**Saccharomyces cerevisiae ERG13 Hydroxymethylglutaryl-CoA synthase**

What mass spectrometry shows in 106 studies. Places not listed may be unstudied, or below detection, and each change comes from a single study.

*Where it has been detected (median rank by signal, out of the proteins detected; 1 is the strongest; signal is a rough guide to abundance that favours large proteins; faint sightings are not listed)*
  meiotic cells; no. 63 of 2600 (1 study)
  cultured cells; no. 200 of 2800 (96 studies, middle half 140 to 280)
  colonies; no. 420 of 2500 (1 study)
  yeast bread (Triticum aestivum with Saccharomyces cerevisiae); no. 920 of 1400 (1 study)

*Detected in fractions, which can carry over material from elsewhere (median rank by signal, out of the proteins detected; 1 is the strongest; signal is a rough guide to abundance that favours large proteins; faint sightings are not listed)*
  cultured cells, soluble fraction; no. 110 of 2200 (4 studies, 74 to 250)
  cultured cells, cytosol; no. 150 of 2600 (1 study)
  cultured cells, monosome fraction F1; no. 180 of 1000 (1 study)
  cultured cells, insoluble fraction; no. 350 of 3000 (2 studies, 230 to 460)
  cultured cells, polysome fraction F2 (disomes); no. 190 of 920 (1 study)
  cultured cells, 24,000 g pellet; no. 420 of 3400 (1 study)
  cultured cells, polysome fraction F3; no. 210 of 840 (1 study)
  cultured cells, 12,000 g pellet; no. 440 of 3600 (1 study)
  cultured cells, polysome fraction F4; no. 220 of 810 (1 study)
  cultured cells, 3,000 g pellet; no. 500 of 3900 (1 study)
  cultured cells, ribosomes; no. 360 of 1900 (1 study)
  cultured cells, 1,000 g pellet; no. 520 of 3900 (1 study)
  cultured cells, chromatin; no. 580 of 4300 (2 studies)
  cultured cells, 6,000 g pellet; no. 600 of 4000 (1 study)
  cultured cells, nucleus; no. 560 of 3300 (1 study)
  cultured cells, 78,000 g pellet; no. 720 of 2800 (1 study)

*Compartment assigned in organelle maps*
  nucleus; yeast cells

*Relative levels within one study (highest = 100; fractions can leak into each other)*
  fractions of cultured cells: whole 100, carbonate-washed membranes 10, crude membranes 9, ER membranes, Rtn1 immunoisolation 6
  fractions of cultured cells: 50 kDa filter retentate 100, 100 kDa filter retentate 61, 30 kDa filter retentate 16
  fractions of cultured cells: cytosol 100, 3,000 g pellet 24, 1,000 g pellet 21, 24,000 g pellet 17, down to 78,000 g pellet 7

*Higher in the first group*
  nitrogen limitation (C/N 50) vs carbon limitation [Saccharomyces cerevisiae chemostat cultures at dilution rate 0.2 per hour]: 1.3x (n=2)
  12 °C vs 30 °C [Saccharomyces cerevisiae bioethanol strain Ethanol Red grown in anaerobic glucose-limited chemostats]: 2.9x (n=3)
  Zeocin vs untreated, in wild-type cells [chromatin fraction of alpha-factor G1-arrested Saccharomyces cerevisiae cells]: 1.4x (n=3)
  Hsf1 depletion with Msn2/Msn4 deletion vs wild type, at 37 °C for 60 min [Saccharomyces cerevisiae cells]: 1.6x (n=3)
  desiccated and rehydrated soluble fraction vs total lysate [clarified lysate of Saccharomyces cerevisiae BY4742 cells from log-phase culture]: 1.6x (n=3)

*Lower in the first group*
  37 °C for 60 min vs 25 °C, wild type [Saccharomyces cerevisiae cells]: 1.8x (n=3)
  0.45 mM H2O2 (15 min) vs untreated, monosome fraction [sucrose gradient fractions of formaldehyde-crosslinked cytoplasmic extracts from Saccharomyces cerevisiae BY4741 cells]: 2x (n=4)
  10 mM 3-AT (15 min) vs untreated, monosome fraction [sucrose gradient fractions of formaldehyde-crosslinked cytoplasmic extracts from Saccharomyces cerevisiae BY4741 cells]: 2.3x (n=4)
  oleate vs glucose as carbon source [whole cells of Saccharomyces cerevisiae strain BY4741]: 1.9x (n=4)

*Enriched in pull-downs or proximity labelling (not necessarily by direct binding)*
  HA-PUB1 mutant N pull-down vs background control pull-down [anti-HA pull-downs from Saccharomyces cerevisiae cell lysates]: 2.7x (n=5)

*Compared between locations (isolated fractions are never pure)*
  pellet vs supernatant fraction, unstressed [high-speed sedimentation fractions of cross-linked lysate of Saccharomyces cerevisiae cells expressing Myc-tagged Tpk3]: 6.1x lower (n=3)
  Elo3-isolated ER membranes vs whole cell lysate [Saccharomyces cerevisiae cells expressing Elo3 bait grown in SCD complete medium]: 4x lower (n=3)
  Rtn1-isolated ER membranes vs whole cell lysate [Saccharomyces cerevisiae cells expressing Rtn1 bait grown in SCD complete medium]: 5.1x lower (n=3)